**Metabolites identified in wild-type Columbia Arabidopsis thaliana plants**

Wild-type Columbia Arabidopsis thaliana plants serve as the reference for a study that expressed kava (Piper methysticum) polyketide synthases in a chalcone synthase mutant. Chalcone synthase catalyses the first committed step of flavonoid biosynthesis, so wild-type plants have an intact flavonoid pathway.

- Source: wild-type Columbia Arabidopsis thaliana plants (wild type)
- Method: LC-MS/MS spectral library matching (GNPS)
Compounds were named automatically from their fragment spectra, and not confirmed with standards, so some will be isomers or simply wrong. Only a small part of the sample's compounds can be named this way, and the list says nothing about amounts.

- 7-Methylsulfinylheptyl isothiocyanate
- Agmatine
- Arginine
- Asp-Phe
- Aspartic acid
- Citric acid
- Citrulline
- Dihydroactinidiolide
- Dihydrokaempferol
- Glutamic acid
- Glutamine
- Glycerophosphocholine
- Indole-3-carboxylic acid
- Loliolide
- Methionine
- N-Acetyltryptophan
- N6-Threonylcarbamoyladenosine
- Pantothenic acid
- Sinapic acid
- Sinapoyl malate
- Spermidine
- Spermine
- Sulforaphane
- Syringaldehyde
- Tyrosine

The matches include typical Brassicaceae and Arabidopsis compounds: the glucosinolate breakdown products sulforaphane and 7-methylsulfinylheptyl isothiocyanate, and the phenylpropanoid ester sinapoyl malate. The flavonoid intermediate dihydrokaempferol is among them, consistent with a working chalcone synthase. Loliolide and dihydroactinidiolide are carotenoid-derived.